## Ephx1 – Epoxide hydrolase 1, Rattus norvegicus

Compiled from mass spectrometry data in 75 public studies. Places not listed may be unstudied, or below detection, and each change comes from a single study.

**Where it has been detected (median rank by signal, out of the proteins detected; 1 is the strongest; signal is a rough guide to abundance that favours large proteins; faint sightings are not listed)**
- primary hepatocytes	no. 42 of 2200 (1 study)
- liver microtissues	no. 30 of 880 (1 study)
- liver	no. 77 of 3000 (14 studies, middle half 55 to 130)
- kidney tubules	no. 260 of 5900 (1 study)
- glomerulus	no. 290 of 6200 (1 study)
- submandibular gland	no. 330 of 4700 (1 study)
- ovary	no. 320 of 2400 (1 study)
- neurointermediate lobe of pituitary	no. 560 of 7400 (2 studies, 450 to 680)
- kidney	no. 520 of 4000 (6 studies, 310 to 1100)
- testis	no. 510 of 3000 (4 studies, 320 to 1400)
- biotube graft	no. 400 of 1600 (1 study)
- cochlea	no. 450 of 2000 (1 study)
- cultured neuronal cells	no. 900 of 6300 (1 study)
- oligodendrocyte precursor cells	no. 710 of 3400 (1 study)
- lung	no. 880 of 5100 (3 studies, 570 to 1900)
- cardiomyocytes	no. 1000 of 5500 (1 study)
- intestinal fluid	no. 330 of 480 (1 study)
- trigeminal ganglion	no. 1100 of 4800 (1 study)
- cardiac fibroblasts	no. 930 of 2800 (1 study)
- cortical neurons	no. 1300 of 4700 (1 study)
- right atrium	no. 1500 of 5700 (1 study)
- lateral septum	no. 1300 of 3800 (1 study)
- INS-1 832/13 cells	no. 1200 of 3200 (1 study)
- left atrium	no. 1600 of 5600 (1 study)
- NR8383 cells	no. 1700 of 6000 (1 study)
- spinal cord	no. 1600 of 5500 (4 studies, 490 to 3600)
- left ventricle	no. 1700 of 5400 (1 study)
- right ventricle	no. 1700 of 5300 (1 study)
- heart left ventricle	no. 1500 of 3400 (3 studies, 1400 to 1900)
- muscle	no. 970 of 1400 (1 study)
- PC12 cells	no. 1600 of 3600 (1 study)
- brain	no. 1400 of 2800 (3 studies, 1000 to 1800)
- prostate	no. 1700 of 3900 (1 study)
- skeletal muscle	no. 1200 of 1700 (1 study)
- nucleus accumbens	no. 2200 of 5900 (2 studies, 1900 to 2600)
- hippocampus	no. 2100 of 5200 (6 studies, 1000 to 2400)
- thymus	no. 1900 of 3800 (1 study)
- spermatids	no. 2000 of 4200 (1 study)
- heart	no. 2100 of 4500 (6 studies, 1100 to 3000)
- bone marrow mesenchymal stromal cells	no. 2700 of 7300 (1 study)
- spleen	no. 1800 of 2600 (1 study)
- spermatocytes	no. 2400 of 4300 (1 study)
- atrial cardiomyocytes	no. 2400 of 4400 (1 study)
- medial amygdala	no. 2600 of 4500 (1 study)
- R28 cells	no. 2500 of 4200 (1 study)
- INS-1E cells	no. 4000 of 10000 (1 study)
- INS-1 cells	no. 2900 of 5000 (1 study)
- frontal cortex	no. 3200 of 5800 (2 studies, 2900 to 3500)
- medial prefrontal cortex	no. 3100 of 4500 (1 study)
- heart primordium	no. 4600 of 7200 (1 study)

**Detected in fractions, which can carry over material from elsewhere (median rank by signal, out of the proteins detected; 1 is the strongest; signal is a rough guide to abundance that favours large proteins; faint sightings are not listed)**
- liver, microsomes	no. 29 of 5400 (1 study)
- brain, synaptic vesicles	no. 660 of 3200 (1 study)

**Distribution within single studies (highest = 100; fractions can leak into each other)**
- liver 100, testis 9, kidney 7, lung 4, down to heart 1
- kidney 100, testis 64, lung 40, skeletal muscle 15
- liver 100, kidney 16, testis 14, brain 3
- microvascular fragment spheroids 100, angiotumoroids 23
- fractions of INS-1E cells: membranes 100, whole 66, nucleus 28

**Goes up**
- hypoxia-ischemia with placebo vs sham surgery [right brain hemisphere of postnatal day 7 Wistar rat pups]: 2× (n=12)
- 25 Gy irradiation vs non-irradiated control, 3 days after [heart tissue of adult male Lewis rats]: 1.9× (n=3)
- 25 Gy irradiation vs non-irradiated control, 7 days after [heart tissue of adult male Lewis rats]: 1.7× (n=3)
- low-dose disulfiram vs control diet [liver of adult male Sprague-Dawley rats fed a standard diet]: 1.8× (n=8)
- high-dose disulfiram vs control diet [liver of adult male Sprague-Dawley rats fed a standard diet]: 2.3× (n=8)
- Tbx18 transduction vs GFP transduction [neonatal rat ventricular myocytes in culture]: 1.5× (n=5)

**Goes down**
- angiotumoroid (tumor cells plus microvascular fragments) vs microvascular fragment spheroid [angiotumoroids of primary rat breast tumor cells co-cultured with adipose-derived microvascular fragments in low-attachment culture vs spheroids of rat adipose-derived microvascular fragments grown in low-attachment culture]: 3.9× (n=4)

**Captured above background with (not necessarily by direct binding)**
- UV crosslinking vs no UV, after pacSph labelling [streptavidin pull-downs of pacSph-labelled sphingolipid-protein complexes from Sgpl1-knockout rat Ins1E cells]: 3.5× (n=4, technical repeats)

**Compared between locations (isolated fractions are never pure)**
- brain vs liver [Rattus norvegicus]: 28× lower (n=3)
- cardiac fibroblasts vs cardiomyocytes [Rattus norvegicus]: 7.7× higher (n=3)
- nucleus vs total lysate [Rattus norvegicus INS-1E cells]: 2.4× lower (n=3)
- kidney vs liver [Rattus norvegicus]: 7.3× lower (n=3)
- liver vs brain [Rattus norvegicus]: 100× higher (n=8, technical repeats)
- lung vs kidney [Rattus norvegicus]: 2.7× lower (n=4)
- skeletal muscle vs liver, both fresh frozen [Rattus norvegicus]: 19× lower (n=4)
- skeletal muscle vs heart [Rattus norvegicus]: 3.7× higher (n=8, technical repeats)
- leg muscle vs kidney [Rattus norvegicus]: 6× lower (n=4)
- testis vs liver, both fresh frozen [Rattus norvegicus]: 3.2× lower (n=4)
- testis vs liver [Rattus norvegicus]: 5.9× lower (n=3)